# LOC100306068 – Pre-mRNA cleavage factor Im 25 kDa subunit in Glycine max

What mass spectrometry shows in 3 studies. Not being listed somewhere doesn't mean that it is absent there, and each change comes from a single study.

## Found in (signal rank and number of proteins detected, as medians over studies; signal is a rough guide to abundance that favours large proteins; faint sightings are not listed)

leaf  rank 2200 of 7200 (1 study)
alternative protein food  rank 2600 of 4300 (1 study)
root  rank 3300 of 5500 (1 study)